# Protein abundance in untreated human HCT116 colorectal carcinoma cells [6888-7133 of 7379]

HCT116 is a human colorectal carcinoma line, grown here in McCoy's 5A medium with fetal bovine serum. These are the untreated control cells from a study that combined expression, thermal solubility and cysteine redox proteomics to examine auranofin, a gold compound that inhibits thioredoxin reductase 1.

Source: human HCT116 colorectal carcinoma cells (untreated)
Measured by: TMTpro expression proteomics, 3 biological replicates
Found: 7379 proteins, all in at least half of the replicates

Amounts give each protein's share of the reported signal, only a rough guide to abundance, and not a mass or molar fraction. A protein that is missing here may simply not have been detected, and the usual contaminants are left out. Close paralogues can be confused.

gene,protein_name,abundance (ppm),seen_in
EMILIN2,EMILIN-2,0.39,3/3
TGS1,Trimethylguanosine synthase,0.39,3/3
KATNAL1,Katanin p60 ATPase-containing subunit A-like 1,0.39,3/3
WWC1,Protein KIBRA,0.39,3/3
UBXN2B,UBX domain-containing protein 2B,0.39,3/3
DENND6A,Protein DENND6A,0.39,3/3
PLEKHH3,Pleckstrin homology domain-containing family H member 3,0.39,3/3
PBX2,Pre-B-cell leukemia transcription factor 2,0.39,3/3
CDR2,Cerebellar degeneration-related protein 2,0.39,3/3
PCGF6,Polycomb group RING finger protein 6,0.39,3/3
SP4,Transcription factor Sp4,0.39,3/3
SGK3,Serine/threonine-protein kinase Sgk3,0.39,3/3
HECA,Headcase protein homolog,0.39,3/3
PHF21A,PHD finger protein 21A,0.39,3/3
FOXC1,Forkhead box protein C1,0.38,3/3
KLHL18,Kelch-like protein 18,0.38,3/3
ZNF277,Zinc finger protein 277,0.38,3/3
AP1S2,AP-1 complex subunit sigma-2,0.38,3/3
GLDC,"Glycine dehydrogenase (decarboxylating), mitochondrial",0.38,3/3
MARVELD3,MARVEL domain-containing protein 3,0.38,3/3
TNFRSF18,Tumor necrosis factor receptor superfamily member 18,0.38,3/3
KATNBL1,KATNB1-like protein 1,0.38,3/3
TMOD2,Tropomodulin-2,0.38,3/3
AP3M2,AP-3 complex subunit mu-2,0.38,3/3
PCBP4,Poly(rC)-binding protein 4,0.38,3/3
PPRC1,Peroxisome proliferator-activated receptor gamma coactivator-related protein 1,0.38,3/3
BRIP1,Fanconi anemia group J protein,0.38,3/3
CPEB4,Cytoplasmic polyadenylation element-binding protein 4,0.38,3/3
STK38,Serine/threonine-protein kinase 38,0.38,3/3
CHDH,"Choline dehydrogenase, mitochondrial",0.38,3/3
PHF8,Histone lysine demethylase PHF8,0.38,3/3
TRIM24,Transcription intermediary factor 1-alpha,0.38,3/3
CBX2,Chromobox protein homolog 2,0.37,3/3
DNLZ,DNL-type zinc finger protein,0.37,3/3
HEMK2,Methyltransferase HEMK2,0.37,3/3
MARK1,Serine/threonine-protein kinase MARK1,0.37,3/3
SIK2,Serine/threonine-protein kinase SIK2,0.37,3/3
MINDY2,Ubiquitin carboxyl-terminal hydrolase MINDY-2,0.37,3/3
MND1,Meiotic nuclear division protein 1 homolog,0.37,3/3
RANBP6,Ran-binding protein 6,0.37,3/3
IL10RB,Interleukin-10 receptor subunit beta,0.36,3/3
AZIN1,Antizyme inhibitor 1,0.36,3/3
HMGXB3,HMG domain-containing protein 3,0.36,3/3
GIGYF1,GRB10-interacting GYF protein 1,0.36,3/3
ARHGAP8,Rho GTPase-activating protein 8,0.36,3/3
DNM1,Dynamin-1,0.36,3/3
TRPM4,Transient receptor potential cation channel subfamily M member 4,0.36,3/3
TTC7A,Tetratricopeptide repeat protein 7A,0.36,3/3
VGLL4,Transcription cofactor vestigial-like protein 4,0.36,3/3
XYLT2,Xylosyltransferase 2,0.36,3/3
SELENOH,Selenoprotein H,0.36,3/3
CARD8,Caspase recruitment domain-containing protein 8,0.36,3/3
GNB3,Guanine nucleotide-binding protein G(I)/G(S)/G(T) subunit beta-3,0.36,3/3
STIL,SCL-interrupting locus protein,0.36,3/3
ZNF770,Zinc finger protein 770,0.36,3/3
TRNAU1AP,tRNA selenocysteine 1-associated protein 1,0.36,3/3
PARD6G,Partitioning defective 6 homolog gamma,0.35,3/3
UVSSA,UV-stimulated scaffold protein A,0.35,3/3
LRRC8D,Volume-regulated anion channel subunit LRRC8D,0.35,3/3
CPLX1,Complexin-1,0.35,3/3
ZNF561,Zinc finger protein 561,0.35,3/3
GTPBP2,GTP-binding protein 2,0.35,3/3
ERF,ETS domain-containing transcription factor ERF,0.35,3/3
GRK3,G protein-coupled receptor kinase 3,0.35,3/3
SNRNP48,U11/U12 small nuclear ribonucleoprotein 48 kDa protein,0.35,3/3
MYORG,Myogenesis-regulating glycosidase,0.35,3/3
TMEM160,Transmembrane protein 160,0.35,2/3
TREX1,Three-prime repair exonuclease 1,0.35,3/3
VAMP5,Vesicle-associated membrane protein 5,0.34,3/3
NAT1,Arylamine N-acetyltransferase 1,0.34,3/3
ZBTB33,Transcriptional regulator Kaiso,0.34,3/3
PPM1L,Protein phosphatase 1L,0.34,3/3
FGD1,"FYVE, RhoGEF and PH domain-containing protein 1",0.34,3/3
PIK3C2B,Phosphatidylinositol 4-phosphate 3-kinase C2 domain-containing subunit beta,0.34,3/3
SIRT2,NAD-dependent protein deacetylase sirtuin-2,0.34,3/3
CRTC1,CREB-regulated transcription coactivator 1,0.34,3/3
OSBP2,Oxysterol-binding protein 2,0.34,3/3
NACC2,Nucleus accumbens-associated protein 2,0.33,3/3
AKTIP,AKT-interacting protein,0.33,3/3
HSPG2,Basement membrane-specific heparan sulfate proteoglycan core protein,0.33,3/3
ARID3B,AT-rich interactive domain-containing protein 3B,0.33,3/3
ZNF845,Zinc finger protein 845,0.33,3/3
KBTBD11,Kelch repeat and BTB domain-containing protein 11,0.33,3/3
SETMAR,Histone-lysine N-methyltransferase SETMAR,0.33,3/3
NRBP2,Nuclear receptor-binding protein 2,0.33,3/3
FANCA,Fanconi anemia group A protein,0.33,3/3
TDRKH,Tudor and KH domain-containing protein,0.33,3/3
PRRX2,Paired mesoderm homeobox protein 2,0.33,3/3
CNOT6,CCR4-NOT transcription complex subunit 6,0.33,3/3
SNTA1,Alpha-1-syntrophin,0.33,3/3
MANBAL,Protein MANBAL,0.33,3/3
RFX3,Transcription factor RFX3,0.33,3/3
CTNNAL1,Alpha-catulin,0.32,3/3
SNAPC3,snRNA-activating protein complex subunit 3,0.32,3/3
MTHFD2L,"Bifunctional methylenetetrahydrofolate dehydrogenase/cyclohydrolase 2, mitochondrial",0.32,3/3
CUL7,Cullin-7,0.32,3/3
DEAF1,Deformed epidermal autoregulatory factor 1 homolog,0.32,3/3
CNOT6L,CCR4-NOT transcription complex subunit 6-like,0.32,3/3
ZZZ3,ZZ-type zinc finger-containing protein 3,0.32,3/3
FBXO33,F-box only protein 33,0.32,3/3
SVBP,Small vasohibin-binding protein,0.32,3/3
RIN3,Ras and Rab interactor 3,0.32,3/3
RGS3,Regulator of G-protein signaling 3,0.32,3/3
SP140L,Nuclear body protein SP140-like protein,0.32,3/3
SMG5,Nonsense-mediated mRNA decay factor SMG5,0.32,3/3
CEP44,Centrosomal protein of 44 kDa,0.32,3/3
SAT1,Diamine acetyltransferase 1,0.32,3/3
FARS2,"Phenylalanine--tRNA ligase, mitochondrial",0.32,3/3
EHF,ETS homologous factor,0.32,3/3
DMXL1,DmX-like protein 1,0.32,3/3
IER3IP1,Immediate early response 3-interacting protein 1,0.32,3/3
RIGI,Antiviral innate immune response receptor RIG-I,0.31,3/3
MT1B,Metallothionein-1B,0.31,3/3
ESCO1,N-acetyltransferase ESCO1,0.31,3/3
ACAP3,"Arf-GAP with coiled-coil, ANK repeat and PH domain-containing protein 3",0.31,3/3
SLC39A3,Zinc transporter ZIP3,0.31,3/3
FBXO31,F-box only protein 31,0.31,3/3
ASB6,Ankyrin repeat and SOCS box protein 6,0.31,3/3
TRPT1,tRNA 2'-phosphotransferase 1,0.31,3/3
ENTPD4,Ectonucleoside triphosphate diphosphohydrolase 4,0.31,3/3
TNKS2,Poly [ADP-ribose] polymerase tankyrase-2,0.31,3/3
PIGX,"GPI alpha-1,4-mannosyltransferase I, stabilizing subunit",0.3,3/3
IPPK,Inositol-pentakisphosphate 2-kinase,0.3,3/3
MISP3,Uncharacterized protein MISP3,0.3,3/3
ZNF507,Zinc finger protein 507,0.3,3/3
KHK,Ketohexokinase,0.3,3/3
ZNF587,Zinc finger protein 587,0.3,3/3
AP4B1,AP-4 complex subunit beta-1,0.3,3/3
OTUD3,OTU domain-containing protein 3,0.3,3/3
FBXO21,F-box only protein 21,0.3,3/3
C2orf49,Ashwin,0.3,3/3
PCNX3,Pecanex-like protein 3,0.3,3/3
STK35,Serine/threonine-protein kinase 35,0.3,3/3
ANKRD16,Ankyrin repeat domain-containing protein 16,0.3,3/3
NABP2,SOSS complex subunit B1,0.3,3/3
APTX,Aprataxin,0.3,3/3
MTMR10,Myotubularin-related protein 10,0.3,3/3
GRB10,Growth factor receptor-bound protein 10,0.29,3/3
PHC1,Polyhomeotic-like protein 1,0.29,3/3
DECR2,"Peroxisomal 2,4-dienoyl-CoA reductase [(3E)-enoyl-CoA-producing]",0.29,3/3
REXO1,RNA exonuclease 1 homolog,0.29,3/3
NCAPH2,Condensin-2 complex subunit H2,0.29,3/3
ING2,Inhibitor of growth protein 2,0.29,3/3
PLCL2,Inactive phospholipase C-like protein 2,0.29,3/3
PHYH,"Phytanoyl-CoA dioxygenase, peroxisomal",0.29,3/3
STN1,CST complex subunit STN1,0.28,3/3
PDSS1,All trans-polyprenyl-diphosphate synthase PDSS1,0.28,3/3
PSD3,PH and SEC7 domain-containing protein 3,0.28,3/3
ARL5B,ADP-ribosylation factor-like protein 5B,0.28,3/3
EXO1,Exonuclease 1,0.28,3/3
PHF20L1,PHD finger protein 20-like protein 1,0.28,3/3
TRIM5,Tripartite motif-containing protein 5,0.28,3/3
STING1,Stimulator of interferon genes protein,0.28,3/3
ARAP3,"Arf-GAP with Rho-GAP domain, ANK repeat and PH domain-containing protein 3",0.28,3/3
CDCA7,Cell division cycle-associated protein 7,0.28,3/3
HSP90AA2P,Heat shock protein HSP 90-alpha A2,0.28,3/3
EPHB3,Ephrin type-B receptor 3,0.28,3/3
OPHN1,Oligophrenin-1,0.27,3/3
SPG11,Spatacsin,0.27,3/3
GNG7,Guanine nucleotide-binding protein G(I)/G(S)/G(O) subunit gamma-7,0.27,3/3
FOXJ2,Forkhead box protein J2,0.27,3/3
PDE8A,"High affinity cAMP-specific and IBMX-insensitive 3',5'-cyclic phosphodiesterase 8A",0.27,3/3
FIZ1,Flt3-interacting zinc finger protein 1,0.27,3/3
TP53,Cellular tumor antigen p53,0.27,3/3
ABCA2,ATP-binding cassette sub-family A member 2,0.27,3/3
INTS14,Integrator complex subunit 14,0.27,3/3
BTBD10,BTB/POZ domain-containing protein 10,0.27,3/3
SIVA1,Apoptosis regulatory protein Siva,0.27,3/3
SWT1,Transcriptional protein SWT1,0.27,3/3
ACTMAP,Actin maturation protease,0.27,3/3
PLEKHA8,Pleckstrin homology domain-containing family A member 8,0.26,3/3
PKMYT1,Membrane-associated tyrosine- and threonine-specific cdc2-inhibitory kinase,0.26,3/3
BRSK2,Serine/threonine-protein kinase BRSK2,0.26,3/3
CLTCL1,Clathrin heavy chain 2,0.26,3/3
TTC13,Tetratricopeptide repeat protein 13,0.26,3/3
PPP2R5C,Serine/threonine-protein phosphatase 2A 56 kDa regulatory subunit gamma isoform,0.26,3/3
CIBAR1,CBY1-interacting BAR domain-containing protein 1,0.26,3/3
NEK4,Serine/threonine-protein kinase Nek4,0.26,3/3
ENTPD2,Ectonucleoside triphosphate diphosphohydrolase 2,0.26,3/3
RASSF7,Ras association domain-containing protein 7,0.26,3/3
RIC1,Guanine nucleotide exchange factor subunit RIC1,0.26,3/3
RAI1,Retinoic acid-induced protein 1,0.26,3/3
AEN,Apoptosis-enhancing nuclease,0.26,3/3
EVI5L,EVI5-like protein,0.25,3/3
YJU2B,Probable splicing factor YJU2B,0.25,3/3
DENND2D,DENN domain-containing protein 2D,0.25,3/3
CISD3,"CDGSH iron-sulfur domain-containing protein 3, mitochondrial",0.25,3/3
LSM11,U7 snRNA-associated Sm-like protein LSm11,0.25,3/3
IFT22,Intraflagellar transport protein 22 homolog,0.25,3/3
TRAM2,Translocating chain-associated membrane protein 2,0.25,3/3
CDK18,Cyclin-dependent kinase 18,0.25,3/3
GAS2L3,GAS2-like protein 3,0.25,3/3
ABCC3,ATP-binding cassette sub-family C member 3,0.25,3/3
HDAC3,Histone deacetylase 3,0.25,3/3
SSH2,Protein phosphatase Slingshot homolog 2,0.25,3/3
ZBTB40,Zinc finger and BTB domain-containing protein 40,0.25,3/3
RIOX1,Ribosomal oxygenase 1,0.24,3/3
PLEKHA2,Pleckstrin homology domain-containing family A member 2,0.24,3/3
HERC2P3,Putative HERC2-like protein 3,0.24,3/3
TRDMT1,tRNA (cytosine(38)-C(5))-methyltransferase,0.24,3/3
CDKN1C,Cyclin-dependent kinase inhibitor 1C,0.24,3/3
GPSM2,G-protein-signaling modulator 2,0.24,3/3
IPO13,Importin-13,0.24,3/3
SCML2,Sex comb on midleg-like protein 2,0.24,3/3
BET1,BET1 homolog,0.24,3/3
TNIP2,TNFAIP3-interacting protein 2,0.24,3/3
ADGRL1,Adhesion G protein-coupled receptor L1,0.24,3/3
ZBTB14,Zinc finger and BTB domain-containing protein 14,0.24,3/3
ST6GALNAC4,"Alpha-N-acetyl-neuraminyl-2,3-beta-galactosyl-1,3-N-acetyl-galactosaminide alpha-2,6-sialyltransferase",0.24,3/3
WASH2P,WAS protein family homolog 2,0.23,3/3
UTP14C,U3 small nucleolar RNA-associated protein 14 homolog C,0.23,3/3
HASPIN,Serine/threonine-protein kinase haspin,0.23,3/3
GRAMD1A,Protein Aster-A,0.23,3/3
HSF2,Heat shock factor protein 2,0.23,3/3
WIPI2,WD repeat domain phosphoinositide-interacting protein 2,0.23,3/3
KLF5,Krueppel-like factor 5,0.23,3/3
ATG2A,Autophagy-related protein 2 homolog A,0.23,3/3
CEP63,Centrosomal protein of 63 kDa,0.23,3/3
FNTB,Protein farnesyltransferase subunit beta,0.23,3/3
RNASEH1,Ribonuclease H1,0.23,3/3
SSX2IP,Afadin- and alpha-actinin-binding protein,0.23,3/3
CECR2,Chromatin remodeling regulator CECR2,0.23,3/3
HAUS2,HAUS augmin-like complex subunit 2,0.23,3/3
TFAP2A,Transcription factor AP-2-alpha,0.22,3/3
TBC1D8,TBC1 domain family member 8,0.22,3/3
ENTR1,Endosome-associated-trafficking regulator 1,0.22,3/3
COMMD8,COMM domain-containing protein 8,0.22,3/3
ANO8,Anoctamin-8,0.22,3/3
RAD51C,DNA repair protein RAD51 homolog 3,0.22,3/3
MBD1,Methyl-CpG-binding domain protein 1,0.22,3/3
RABL2B,Rab-like protein 2B,0.22,3/3
FBXL8,F-box/LRR-repeat protein 8,0.22,3/3
HAUS5,HAUS augmin-like complex subunit 5,0.22,3/3
TFPI,Tissue factor pathway inhibitor,0.22,3/3
SWI5,DNA repair protein SWI5 homolog,0.22,3/3
RNF34,E3 ubiquitin-protein ligase RNF34,0.21,3/3
CHD5,Chromodomain-helicase-DNA-binding protein 5,0.21,3/3
DNMT3B,DNA (cytosine-5)-methyltransferase 3B,0.21,3/3
ANTXR2,Anthrax toxin receptor 2,0.21,3/3
MUTYH,Adenine DNA glycosylase,0.21,3/3
FOXP4,Forkhead box protein P4,0.21,3/3
FLYWCH1,FLYWCH-type zinc finger-containing protein 1,0.21,3/3
ABCA13,ATP-binding cassette sub-family A member 13,0.21,3/3
BRF2,Transcription factor IIIB 50 kDa subunit,0.21,3/3
ZNHIT2,Zinc finger HIT domain-containing protein 2,0.21,3/3
GPT,Alanine aminotransferase 1,0.2,3/3